Plasmodium falciparum PF3D7_0213200 (Transmembrane protein)

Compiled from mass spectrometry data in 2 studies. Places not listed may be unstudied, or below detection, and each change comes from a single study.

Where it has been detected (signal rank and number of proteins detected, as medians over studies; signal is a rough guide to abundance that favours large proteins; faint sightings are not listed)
gametocytes: no. 1200 of 4300 (1 study)
stage V gametocytes: no. 1300 of 2300 (1 study)
cultured cells: no. 2900 of 4100 (1 study)

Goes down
GD1 knockout vs wild type, day 5, in Plasmodium falciparum gametocytes in cultured human red blood cells: 1.9-fold (n=5)